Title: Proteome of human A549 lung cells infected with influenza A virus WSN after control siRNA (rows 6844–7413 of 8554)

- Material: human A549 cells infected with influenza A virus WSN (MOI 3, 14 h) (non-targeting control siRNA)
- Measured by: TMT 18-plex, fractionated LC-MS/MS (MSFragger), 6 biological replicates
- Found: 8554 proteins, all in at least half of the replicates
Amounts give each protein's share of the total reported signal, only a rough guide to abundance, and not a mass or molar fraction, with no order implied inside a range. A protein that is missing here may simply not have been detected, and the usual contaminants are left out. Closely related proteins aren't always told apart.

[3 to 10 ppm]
Gene name,Protein
ABCC10,ATP-binding cassette sub-family C member 10
ADH1C,Alcohol dehydrogenase 1C
ADM,Pro-adrenomedullin
ALG3,"Dol-P-Man:Man(5)GlcNAc(2)-PP-Dol alpha-1,3-mannosyltransferase"
AMBRA1,Activating molecule in BECN1-regulated autophagy protein 1
AMMECR1L,AMMECR1-like protein
AMZ2,Archaemetzincin-2
ANKMY2,Ankyrin repeat and MYND domain-containing protein 2
AR,Androgen receptor
ARFRP1,ADP-ribosylation factor-related protein 1
ARL2BP,ADP-ribosylation factor-like protein 2-binding protein
ASTE1,Single-strand DNA endonuclease ASTE1
ATF2,Cyclic AMP-dependent transcription factor ATF-2
AURKB,Aurora kinase B
B3GNT2,"N-acetyllactosaminide beta-1,3-N-acetylglucosaminyltransferase 2"
B4GALT3,"Beta-1,4-galactosyltransferase 3"
BAG4,BAG family molecular chaperone regulator 4
BCL7B,B-cell CLL/lymphoma 7 protein family member B
BCO2,"Carotenoid-cleaving dioxygenase, mitochondrial"
BLZF1,Golgin-45
BRPF3,Bromodomain and PHD finger-containing protein 3
BSDC1,BSD domain-containing protein 1
CABLES2,CDK5 and ABL1 enzyme substrate 2
CAMKK2,Calcium/calmodulin-dependent protein kinase kinase 2
CARD8,Caspase recruitment domain-containing protein 8
CCNB2,G2/mitotic-specific cyclin-B2
CDPF1,Cysteine-rich DPF motif domain-containing protein 1
CENPL,Centromere protein L
CENPQ,Centromere protein Q
CEP78,Centrosomal protein of 78 kDa
CHST3,Carbohydrate sulfotransferase 3
CHTF8,Chromosome transmission fidelity protein 8 homolog
CLDND1,Claudin domain-containing protein 1
CLN6,Ceroid-lipofuscinosis neuronal protein 6
CMTM4,CKLF-like MARVEL transmembrane domain-containing protein 4
CNKSR2,Connector enhancer of kinase suppressor of ras 2
COA8,Cytochrome c oxidase assembly factor 8
COQ4,"Ubiquinone biosynthesis protein COQ4 homolog, mitochondrial"
CPQ,Carboxypeptidase Q
CRABP2,Cellular retinoic acid-binding protein 2
CRAMP1,Protein cramped-like
CSNK1G1,Casein kinase I isoform gamma-1
CUL7,Cullin-7
CYTH1,Cytohesin-1
CYTH3,Cytohesin-3
DCAF5,DDB1- and CUL4-associated factor 5
DENND4B,DENN domain-containing protein 4B
DKK1,Dickkopf-related protein 1
DPP8,Dipeptidyl peptidase 8
DTNBP1,Dysbindin
DTWD1,tRNA-uridine aminocarboxypropyltransferase 1
DVL3,Segment polarity protein dishevelled homolog DVL-3
DYSF,Dysferlin
EDEM2,ER degradation-enhancing alpha-mannosidase-like protein 2
EFR3B,Protein EFR3 homolog B
EHD3,EH domain-containing protein 3
EIF5A2,Eukaryotic translation initiation factor 5A-2
ELF2,ETS-related transcription factor Elf-2
ELL2,RNA polymerase II elongation factor ELL2
ERCC8,DNA excision repair protein ERCC-8
ESRRA,Steroid hormone receptor ERR1
EVI5,Ecotropic viral integration site 5 protein homolog
FAM32A,Protein FAM32A
FAT4,Protocadherin Fat 4
FGFR1,Fibroblast growth factor receptor 1
FHL3,Four and a half LIM domains protein 3
FLNC,Filamin-C
FSTL1,Follistatin-related protein 1
FZD6,Frizzled-6
GALT,Galactose-1-phosphate uridylyltransferase
GEMIN8,Gem-associated protein 8
GFOD2,Glucose-fructose oxidoreductase domain-containing protein 2
GNPDA2,Glucosamine-6-phosphate deaminase 2
HCFC2,Host cell factor 2
HDAC7,Histone deacetylase 7
HEXD,Hexosaminidase D
HIVEP1,Zinc finger protein 40
HNMT,Histamine N-methyltransferase
HOOK1,Protein Hook homolog 1
IFT70B,Intraflagellar transport protein 70B
INO80E,INO80 complex subunit E
IPO13,Importin-13
ISCA1,"Iron-sulfur cluster assembly 1 homolog, mitochondrial"
ISG15,Ubiquitin-like protein ISG15
KAT2B,Histone acetyltransferase KAT2B
KBTBD2,Kelch repeat and BTB domain-containing protein 2
KCNN4,Intermediate conductance calcium-activated potassium channel protein 4
KCT2,Keratinocyte-associated transmembrane protein 2
KIF3C,Kinesin-like protein KIF3C
KLHL5,Kelch-like protein 5
KMT2E,Inactive histone-lysine N-methyltransferase 2E
LARP1B,La-related protein 1B
LCORL,Ligand-dependent nuclear receptor corepressor-like protein
LDHD,"Probable D-lactate dehydrogenase, mitochondrial"
LRRC45,Leucine-rich repeat-containing protein 45
LSAMP,Limbic system-associated membrane protein
MAF1,Repressor of RNA polymerase III transcription MAF1 homolog
MAN2A2,Alpha-mannosidase 2x
MAN2B2,Epididymis-specific alpha-mannosidase
MAP1A,Microtubule-associated protein 1A
MAP3K4,Mitogen-activated protein kinase kinase kinase 4
MARVELD1,MARVEL domain-containing protein 1
MEGF8,Multiple epidermal growth factor-like domains protein 8
MFSD5,Molybdate-anion transporter
MIF4GD,MIF4G domain-containing protein
MINDY1,Ubiquitin carboxyl-terminal hydrolase MINDY-1
MPP1,55 kDa erythrocyte membrane protein
MRAS,Ras-related protein M-Ras
MTHFSD,Methenyltetrahydrofolate synthase domain-containing protein
MTMR9,Myotubularin-related protein 9
MYO5B,Unconventional myosin-Vb
NARF,Nuclear prelamin A recognition factor
NDOR1,NADPH-dependent diflavin oxidoreductase 1
NETO2,Neuropilin and tolloid-like protein 2
NOL3,Nucleolar protein 3
NSUN6,tRNA (cytosine(72)-C(5))-methyltransferase NSUN6
ODF2,Outer dense fiber protein 2
PACC1,Proton-activated chloride channel
PANK3,Pantothenate kinase 3
PBLD,Phenazine biosynthesis-like domain-containing protein
PDE6D,"Retinal rod rhodopsin-sensitive cGMP 3',5'-cyclic phosphodiesterase subunit delta"
PEG10,Retrotransposon-derived protein PEG10
PLEKHM2,Pleckstrin homology domain-containing family M member 2
POLR3G,DNA-directed RNA polymerase III subunit RPC7
POTEF,POTE ankyrin domain family member F
PPP6R2,Serine/threonine-protein phosphatase 6 regulatory subunit 2
PRIMPOL,DNA-directed primase/polymerase protein
PRKCZ,Protein kinase C zeta type
PRTFDC1,Phosphoribosyltransferase domain-containing protein 1
PWWP2B,PWWP domain-containing protein 2B
PYGO2,Pygopus homolog 2
RAB3IL1,Guanine nucleotide exchange factor for Rab-3A
RCE1,CAAX prenyl protease 2
REX1BD,Required for excision 1-B domain-containing protein
REXO1,RNA exonuclease 1 homolog
RILPL1,RILP-like protein 1
RMI1,RecQ-mediated genome instability protein 1
RPAP2,Putative RNA polymerase II subunit B1 CTD phosphatase RPAP2
RSL24D1,Probable ribosome biogenesis protein RLP24
SDHAF2,"Succinate dehydrogenase assembly factor 2, mitochondrial"
SEC14L4,SEC14-like protein 4
SETD5,Histone-lysine N-methyltransferase SETD5
SFMBT2,Scm-like with four MBT domains protein 2
SFR1,Swi5-dependent recombination DNA repair protein 1 homolog
SFXN2,Sideroflexin-2
SGCB,Beta-sarcoglycan
SH3TC1,SH3 domain and tetratricopeptide repeat-containing protein 1
SHFL,Shiftless antiviral inhibitor of ribosomal frameshifting protein
SLC16A4,Monocarboxylate transporter 5
SLC29A3,Equilibrative nucleoside transporter 3
SLC2A6,"Solute carrier family 2, facilitated glucose transporter member 6"
SLC39A8,Metal cation symporter ZIP8
SLC47A1,Multidrug and toxin extrusion protein 1
SLF1,SMC5-SMC6 complex localization factor protein 1
SMAD5,Mothers against decapentaplegic homolog 5
SNAPC1,snRNA-activating protein complex subunit 1
SNX30,Sorting nexin-30
SPC25,Kinetochore protein Spc25
SPRED2,"Sprouty-related, EVH1 domain-containing protein 2"
STARD13,StAR-related lipid transfer protein 13
SUMF1,Formylglycine-generating enzyme
SUPT7L,STAGA complex 65 subunit gamma
SYP,Synaptophysin
TAF1A,TATA box-binding protein-associated factor RNA polymerase I subunit A
TANGO2,Transport and Golgi organization protein 2 homolog
TBC1D24,TBC1 domain family member 24
TEAD4,Transcriptional enhancer factor TEF-3
TIMP2,Metalloproteinase inhibitor 2
TLR3,Toll-like receptor 3
TMC7,Transmembrane channel-like protein 7
TMEM19,Transmembrane protein 19
TMOD2,Tropomodulin-2
TRAPPC2,Trafficking protein particle complex subunit 2
TRIM13,E3 ubiquitin-protein ligase TRIM13
TRIM37,E3 ubiquitin-protein ligase TRIM37
TRIM38,E3 ubiquitin-protein ligase TRIM38
TRMT10A,tRNA methyltransferase 10 homolog A
TSPAN31,Tetraspanin-31
TSPAN9,Tetraspanin-9
TUBB4A,Tubulin beta-4A chain
UBE2D3,Ubiquitin-conjugating enzyme E2 D3
UBL7,Ubiquitin-like protein 7
UGT2B7,UDP-glucuronosyltransferase 2B7
UQCC3,Ubiquinol-cytochrome-c reductase complex assembly factor 3
USP12,Ubiquitin carboxyl-terminal hydrolase 12
VSIG10,V-set and immunoglobulin domain-containing protein 10
WASF1,Actin-binding protein WASF1
WASH3P,Putative WAS protein family homolog 3
ZBTB9,Zinc finger and BTB domain-containing protein 9
ZC3H12A,Endoribonuclease ZC3H12A
ZIC2,Zinc finger protein ZIC 2
ZNF180,Zinc finger protein 180
ZNF330,Zinc finger protein 330
ZNF654,Zinc finger protein 654
ZNF71,Endothelial zinc finger protein induced by tumor necrosis factor alpha
ZSCAN5A,Zinc finger and SCAN domain-containing protein 5A

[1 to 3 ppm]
Symbol,Name
ABCA2,ATP-binding cassette sub-family A member 2
ABCC11,ATP-binding cassette sub-family C member 11
ABHD15,Protein ABHD15
ABHD3,Phospholipase ABHD3
ABHD5,1-acylglycerol-3-phosphate O-acyltransferase ABHD5
ACD,Adrenocortical dysplasia protein homolog
ACSL5,Long-chain-fatty-acid--CoA ligase 5
ADAT3,Probable inactive tRNA-specific adenosine deaminase-like protein 3
ADCY7,Adenylate cyclase type 7
ADGRA3,Adhesion G protein-coupled receptor A3
ADH6,Alcohol dehydrogenase 6
AGMO,Alkylglycerol monooxygenase
AGPAT4,1-acyl-sn-glycerol-3-phosphate acyltransferase delta
AIF1L,Allograft inflammatory factor 1-like
AIG1,Androgen-induced gene 1 protein
AK6,Adenylate kinase isoenzyme 6
AKR1C1,Aldo-keto reductase family 1 member C1
ALG6,"Dolichyl pyrophosphate Man9GlcNAc2 alpha-1,3-glucosyltransferase"
AMDHD2,N-acetylglucosamine-6-phosphate deacetylase
ANK1,Ankyrin-1
AP1AR,AP-1 complex-associated regulatory protein
AP1G2,AP-1 complex subunit gamma-like 2
AP1S3,AP-1 complex subunit sigma-3
APBB1IP,Amyloid beta A4 precursor protein-binding family B member 1-interacting protein
APOBEC3C,DNA dC->dU-editing enzyme APOBEC-3C
ARHGAP11A,Rho GTPase-activating protein 11A
ARHGAP27,Rho GTPase-activating protein 27
ARHGEF26,Rho guanine nucleotide exchange factor 26
ARID3B,AT-rich interactive domain-containing protein 3B
ARK2N,Protein ARK2N
ARL5B,ADP-ribosylation factor-like protein 5B
ASB7,Ankyrin repeat and SOCS box protein 7
ATF7,Cyclic AMP-dependent transcription factor ATF-7
ATG13,Autophagy-related protein 13
ATG4C,Cysteine protease ATG4C
ATXN7,Ataxin-7
ATXN7L3,Ataxin-7-like protein 3
AXIN1,Axin-1
BACH1,Transcription regulator protein BACH1
BAK1,Bcl-2 homologous antagonist/killer
BARGIN,Bargin
BCL2L2,Bcl-2-like protein 2
BCL3,B-cell lymphoma 3 protein
BCL9,B-cell CLL/lymphoma 9 protein
BCOR,BCL-6 corepressor
BNIP3,BCL2/adenovirus E1B 19 kDa protein-interacting protein 3
BOK,Bcl-2-related ovarian killer protein
BST1,ADP-ribosyl cyclase/cyclic ADP-ribose hydrolase 2
BTN3A3,Butyrophilin subfamily 3 member A3
C1orf43,Protein C1orf43
C2orf69,Mitochondrial protein C2orf69
C2orf72,Uncharacterized protein C2orf72
C6orf136,Uncharacterized protein C6orf136
CAPN15,Calpain-15
CASP8AP2,CASP8-associated protein 2
CASP9,Caspase-9
CBLB,E3 ubiquitin-protein ligase CBL-B
CBX2,Chromobox protein homolog 2
CCDC14,Coiled-coil domain-containing protein 14
CCDC77,Coiled-coil domain-containing protein 77
CCNL2,Cyclin-L2
CCP110,Centriolar coiled-coil protein of 110 kDa
CD14,Monocyte differentiation antigen CD14
CDC37L1,Hsp90 co-chaperone Cdc37-like 1
CDR2,Cerebellar degeneration-related protein 2
CELSR2,Cadherin EGF LAG seven-pass G-type receptor 2
CEND1,Cell cycle exit and neuronal differentiation protein 1
CENPK,Centromere protein K
CENPM,Centromere protein M
CENPS,Centromere protein S
CEP20,Centrosomal protein 20
CEP44,Centrosomal protein of 44 kDa
CHM,Rab proteins geranylgeranyltransferase component A 1
CHN1,N-chimaerin
CHRAC1,Chromatin accessibility complex protein 1
CHURC1,Protein Churchill
CIAO2A,Cytosolic iron-sulfur assembly component 2A
CLK2,Dual specificity protein kinase CLK2
CLN3,Battenin
CMTM3,CKLF-like MARVEL transmembrane domain-containing protein 3
CMTR2,Cap-specific mRNA (nucleoside-2'-O-)-methyltransferase 2
CNOT6L,CCR4-NOT transcription complex subunit 6-like
COMMD1,COMM domain-containing protein 1
COPZ2,Coatomer subunit zeta-2
CPVL,Probable serine carboxypeptidase CPVL
CREBZF,CREB/ATF bZIP transcription factor
CRYL1,Lambda-crystallin homolog
CT45A6,Cancer/testis antigen family 45 member A6
CTH,Cystathionine gamma-lyase
CYTH2,Cytohesin-2
DDR1,Epithelial discoidin domain-containing receptor 1
DEF8,Differentially expressed in FDCP 8 homolog
DENND6A,Protein DENND6A
DGKQ,Diacylglycerol kinase theta
DIXDC1,Dixin
DNAL1,Dynein axonemal light chain 1
DOT1L,"Histone-lysine N-methyltransferase, H3 lysine-79 specific"
DPF1,Zinc finger protein neuro-d4
DPYSL3,Dihydropyrimidinase-related protein 3
DSCC1,Sister chromatid cohesion protein DCC1
DTD2,D-aminoacyl-tRNA deacylase 2
DYNC2I1,Cytoplasmic dynein 2 intermediate chain 1
E2F6,Transcription factor E2F6
EFCAB7,EF-hand calcium-binding domain-containing protein 7
ELP4,Elongator complex protein 4
ELP5,Elongator complex protein 5
EMC9,ER membrane protein complex subunit 9
ENTPD7,Ectonucleoside triphosphate diphosphohydrolase 7
EPS8L3,Epidermal growth factor receptor kinase substrate 8-like protein 3
ETNK1,Ethanolamine kinase 1
F13A1,Coagulation factor XIII A chain
FAM111B,Serine protease FAM111B
FAM193B,Protein FAM193B
FAM241A,Uncharacterized protein FAM241A
FAM76A,Protein FAM76A
FAM83D,Protein FAM83D
FBN2,Fibrillin-2
FBXL17,F-box/LRR-repeat protein 17
FBXL4,F-box/LRR-repeat protein 4
FBXO46,F-box only protein 46
FBXO9,F-box only protein 9
FLCN,Folliculin
FMN1,Formin-1
FOXJ2,Forkhead box protein J2
FRS2,Fibroblast growth factor receptor substrate 2
FSD1,Fibronectin type III and SPRY domain-containing protein 1
FXYD2,Sodium/potassium-transporting ATPase subunit gamma
GALNT13,Polypeptide N-acetylgalactosaminyltransferase 13
GCNT3,"Beta-1,3-galactosyl-O-glycosyl-glycoprotein beta-1,6-N-acetylglucosaminyltransferase 3"
GCSH,"Glycine cleavage system H protein, mitochondrial"
GDPGP1,GDP-D-glucose phosphorylase 1
GFER,FAD-linked sulfhydryl oxidase ALR
GID4,Glucose-induced degradation protein 4 homolog
GID8,Glucose-induced degradation protein 8 homolog
GINS2,DNA replication complex GINS protein PSF2
GJC1,Gap junction gamma-1 protein
GK5,Glycerol kinase 5
GNAZ,Guanine nucleotide-binding protein G(z) subunit alpha
GON7,EKC/KEOPS complex subunit GON7
GORAB,RAB6-interacting golgin
GPBP1L1,Vasculin-like protein 1
GTF2A1,Transcription initiation factor IIA subunit 1
HDDC3,"Guanosine-3',5'-bis(diphosphate) 3'-pyrophosphohydrolase MESH1"
HDHD2,Haloacid dehalogenase-like hydrolase domain-containing protein 2
HEG1,Protein HEG homolog 1
HIGD1A,"HIG1 domain family member 1A, mitochondrial"
HMGCR,3-hydroxy-3-methylglutaryl-coenzyme A reductase
HNF1A,Hepatocyte nuclear factor 1-alpha
HOMER2,Homer protein homolog 2
HSD3B7,3 beta-hydroxysteroid dehydrogenase type 7
HSP90AA4P,Putative heat shock protein HSP 90-alpha A4
HSPA1L,Heat shock 70 kDa protein 1-like
HSPBAP1,HSPB1-associated protein 1
IFIT1,Antiviral innate immune response effector IFIT1
IFT22,Intraflagellar transport protein 22 homolog
IGFBP7,Insulin-like growth factor-binding protein 7
IGSF8,Immunoglobulin superfamily member 8
IKBKE,Inhibitor of nuclear factor kappa-B kinase subunit epsilon
IL13RA1,Interleukin-13 receptor subunit alpha-1
JAG1,Protein jagged-1
KCTD9,BTB/POZ domain-containing protein KCTD9
KIAA0232,Uncharacterized protein KIAA0232
KIAA0930,Uncharacterized protein KIAA0930
KLF10,Krueppel-like factor 10
KLF4,Krueppel-like factor 4
KNL1,Outer kinetochore KNL1 complex subunit KNL1
LCMT2,tRNA wybutosine-synthesizing protein 4
LEPROT,Leptin receptor gene-related protein
LIAT1,Protein LIAT1
LIPA,Lysosomal acid lipase/cholesteryl ester hydrolase
LIPH,Lipase member H
LMF1,Lipase maturation factor 1
LRRK2,Leucine-rich repeat serine/threonine-protein kinase 2
LSM14B,Protein LSM14 homolog B
LZTS3,Leucine zipper putative tumor suppressor 3
MAGED1,Melanoma-associated antigen D1
MAP1LC3A,Microtubule-associated protein 1 light chain 3 alpha
MAP4K2,Mitogen-activated protein kinase kinase kinase kinase 2
MAPT,Microtubule-associated protein tau
MBLAC1,Metallo-beta-lactamase domain-containing protein 1
MBTPS1,Membrane-bound transcription factor site-1 protease
MED26,Mediator of RNA polymerase II transcription subunit 26
MERTK,Tyrosine-protein kinase Mer
METTL8,"tRNA N(3)-cytidine methyltransferase METTL8, mitochondrial"
MIEF1,Mitochondrial dynamics protein MIEF1
MKNK1,MAP kinase-interacting serine/threonine-protein kinase 1
MMS22L,Protein MMS22-like
MOCOS,Molybdenum cofactor sulfurase
MOCS2,Molybdopterin synthase catalytic subunit
MREG,Melanoregulin
MSL3,MSL complex subunit 3
MTCL2,Microtubule cross-linking factor 2
MTMR3,"Phosphatidylinositol-3,5-bisphosphate 3-phosphatase MTMR3"
MX1,Interferon-induced GTP-binding protein Mx1
MYO10,Unconventional myosin-X
NAA40,N-alpha-acetyltransferase 40
NAB2,NGFI-A-binding protein 2
NACC2,Nucleus accumbens-associated protein 2
NAXD,ATP-dependent (S)-NAD(P)H-hydrate dehydratase
NCK2,Cytoplasmic protein NCK2
NCR3LG1,Natural cytotoxicity triggering receptor 3 ligand 1
NEB,Nebulin
NEK3,Serine/threonine-protein kinase Nek3
NGRN,Neugrin
NID2,Nidogen-2
NKIRAS1,NF-kappa-B inhibitor-interacting Ras-like protein 1
NKIRAS2,NF-kappa-B inhibitor-interacting Ras-like protein 2
NOD2,Nucleotide-binding oligomerization domain-containing protein 2
NPHP1,Nephrocystin-1
NR1H2,Oxysterols receptor LXR-beta
NR2C2AP,Nuclear receptor 2C2-associated protein
NUDT11,Diphosphoinositol polyphosphate phosphohydrolase 3-beta
OASL,2'-5'-oligoadenylate synthase-like protein
OGG1,N-glycosylase/DNA lyase
ORAI1,Calcium release-activated calcium channel protein 1
OSCP1,Protein OSCP1
OSTC,Oligosaccharyltransferase complex subunit OSTC
PAGR1,PAXIP1-associated glutamate-rich protein 1
PBX1,Pre-B-cell leukemia transcription factor 1
PCNX1,Pecanex-like protein 1
PDE1C,"Dual specificity calcium/calmodulin-dependent 3',5'-cyclic nucleotide phosphodiesterase 1C"
PDE4B,"3',5'-cyclic-AMP phosphodiesterase 4B"
PEX10,Peroxisome biogenesis factor 10
PGS1,"CDP-diacylglycerol--glycerol-3-phosphate 3-phosphatidyltransferase, mitochondrial"
PHAF1,Phagosome assembly factor 1
PICK1,PRKCA-binding protein
PIGN,GPI ethanolamine phosphate transferase 1
PIP4P2,"Type 2 phosphatidylinositol 4,5-bisphosphate 4-phosphatase"
PKNOX1,Homeobox protein PKNOX1
PLAUR,Urokinase plasminogen activator surface receptor
PLEKHF2,Pleckstrin homology domain-containing family F member 2
POLR3GL,DNA-directed RNA polymerase III subunit RPC7-like
POLR3K,DNA-directed RNA polymerase III subunit RPC10
POMT1,Protein O-mannosyl-transferase 1
PPP1R14B,Protein phosphatase 1 regulatory subunit 14B
PRMT7,Protein arginine N-methyltransferase 7
PRODH2,Hydroxyproline dehydrogenase
PRPF40B,Pre-mRNA-processing factor 40 homolog B
PRR11,Proline-rich protein 11
PRR15,Proline-rich protein 15
PUSL1,tRNA pseudouridine synthase-like 1
QPRT,Nicotinate-nucleotide pyrophosphorylase [carboxylating]
R3HCC1L,Coiled-coil domain-containing protein R3HCC1L
RAB15,Ras-related protein Rab-15
RAB20,Ras-related protein Rab-20
RABL2A,Rab-like protein 2A
RAD52,DNA repair protein RAD52 homolog
RANGRF,Ran guanine nucleotide release factor
RASA3,Ras GTPase-activating protein 3
RFX7,DNA-binding protein RFX7
RGP1,RAB6A-GEF complex partner protein 2
RHBDF1,Inactive rhomboid protein 1
RIC8B,Chaperone Ric-8B
RNF111,E3 ubiquitin-protein ligase Arkadia
RNF149,E3 ubiquitin-protein ligase RNF149
ROBO1,Roundabout homolog 1
RPS6KB2,Ribosomal protein S6 kinase beta-2
RPS6KC1,Ribosomal protein S6 kinase delta-1
RTL8A,Retrotransposon Gag-like protein 8A
RTN2,Reticulon-2
RUSC2,AP-4 complex accessory subunit RUSC2
S100A2,Protein S100-A2
SAMD4A,Protein Smaug homolog 1
SAPCD2,Suppressor APC domain-containing protein 2
SCN4A,Sodium channel protein type 4 subunit alpha
SDC4,Syndecan-4
SEC14L1,SEC14-like protein 1
SELENOM,Selenoprotein M
SEPTIN3,Neuronal-specific septin-3
SGMS1,Phosphatidylcholine:ceramide cholinephosphotransferase 1
SH2B1,SH2B adapter protein 1
SH3BGRL2,SH3 domain-binding glutamic acid-rich-like protein 2
SH3BP1,SH3 domain-binding protein 1
SH3RF1,E3 ubiquitin-protein ligase SH3RF1
SHPRH,E3 ubiquitin-protein ligase SHPRH
SIAH1,E3 ubiquitin-protein ligase SIAH1
SIMC1,SUMO-interacting motif-containing protein 1
SIPA1,Signal-induced proliferation-associated protein 1
SKA1,SKA complex subunit 1
SKA3,Spindle and kinetochore-associated protein 3
SLC17A5,Sialin
SLC25A21,Mitochondrial 2-oxodicarboxylate carrier
SLC25A38,Mitochondrial glycine transporter
SLC26A11,Sodium-independent sulfate anion transporter
SLC35B1,Solute carrier family 35 member B1
SLC38A7,Sodium-coupled neutral amino acid transporter 7
SLC38A9,Neutral amino acid transporter 9
SLC44A2,Choline transporter-like protein 2
SLC9A7,Sodium/hydrogen exchanger 7
SLC9A8,Sodium/hydrogen exchanger 8
SLX4,Structure-specific endonuclease subunit SLX4
SLX4IP,Protein SLX4IP
SMYD2,N-lysine methyltransferase SMYD2
SNX25,Sorting nexin-25
SP2,Transcription factor Sp2
SPIRE1,Protein spire homolog 1
SPNS1,Protein spinster homolog 1
SRD5A3,Polyprenal reductase
SS18,Protein SSXT
SS18L2,SS18-like protein 2
ST3GAL5,"Lactosylceramide alpha-2,3-sialyltransferase"
STARD3,StAR-related lipid transfer protein 3
SYNC,Syncoilin
TAF1B,TATA box-binding protein-associated factor RNA polymerase I subunit B
TARS3,"Threonine--tRNA ligase 2, cytoplasmic"
TBC1D1,TBC1 domain family member 1
TBC1D31,TBC1 domain family member 31
TBC1D7,TBC1 domain family member 7
TCEANC2,Transcription elongation factor A N-terminal and central domain-containing protein 2
TCTN3,Tectonic-3
TDP2,Tyrosyl-DNA phosphodiesterase 2
TDRP,Testis development-related protein
TEX30,Testis-expressed protein 30
TFAP2A,Transcription factor AP-2-alpha
TGFB1I1,Transforming growth factor beta-1-induced transcript 1 protein
THAP11,THAP domain-containing protein 11
TIGD1,Tigger transposable element-derived protein 1
TLE4,Transducin-like enhancer protein 4
TMEM120B,Transmembrane protein 120B
TMEM129,E3 ubiquitin-protein ligase TM129
TMEM260,Protein O-mannosyl-transferase TMEM260
TMEM268,Transmembrane protein 268
TMEM51,Transmembrane protein 51
TNFRSF10D,Tumor necrosis factor receptor superfamily member 10D
TPST1,Protein-tyrosine sulfotransferase 1
TRAF3,TNF receptor-associated factor 3
TREX1,Three-prime repair exonuclease 1
TRIM68,E3 ubiquitin-protein ligase TRIM68
TRIQK,Triple QxxK/R motif-containing protein
TRMT11,tRNA (guanine(10)-N(2))-methyltransferase TRMT11
TRMT2B,tRNA (uracil-5-)-methyltransferase homolog B
TSC22D1,TSC22 domain family protein 1
TSKU,Tsukushi
TSPAN8,Tetraspanin-8
TSR2,Pre-rRNA-processing protein TSR2 homolog
TTC12,Tetratricopeptide repeat protein 12
TTC9,Tetratricopeptide repeat protein 9A
TTN,Titin
TTPAL,Alpha-tocopherol transfer protein-like
TUBA3E,Tubulin alpha-3E chain
TUBD1,Tubulin delta chain
TUBGCP4,Gamma-tubulin complex component 4
TXNDC15,Thioredoxin domain-containing protein 15
UBE2A,Ubiquitin-conjugating enzyme E2 A
UBXN2B,UBX domain-containing protein 2B
UNKL,Putative E3 ubiquitin-protein ligase UNKL
UPK1B,Uroplakin-1b
USP30,Ubiquitin carboxyl-terminal hydrolase 30
VRK3,Serine/threonine-protein kinase VRK3
WDTC1,WD and tetratricopeptide repeats protein 1
XPA,DNA repair protein complementing XP-A cells
YBEY,Endoribonuclease YbeY
ZBTB20,Zinc finger and BTB domain-containing protein 20
ZBTB33,Transcriptional regulator Kaiso
ZBTB44,Zinc finger and BTB domain-containing protein 44
ZCCHC2,Zinc finger CCHC domain-containing protein 2
ZDHHC3,Palmitoyltransferase ZDHHC3
ZFP30,Zinc finger protein 30 homolog
ZFP36L2,mRNA decay activator protein ZFP36L2
ZFP64,Zinc finger protein 64
ZFYVE21,Zinc finger FYVE domain-containing protein 21
ZKSCAN8,Zinc finger protein with KRAB and SCAN domains 8
ZNF174,Zinc finger protein 174
ZNF292,Zinc finger protein 292
ZNF335,Zinc finger protein 335
ZNF362,Zinc finger protein 362
ZNF414,Zinc finger protein 414
ZNF444,Zinc finger protein 444
ZNF672,Zinc finger protein 672
ZNF691,Zinc finger protein 691
ZNF98,Zinc finger protein 98
ZNHIT1,Zinc finger HIT domain-containing protein 1
ZRANB3,DNA annealing helicase and endonuclease ZRANB3
ZSCAN25,Zinc finger and SCAN domain-containing protein 25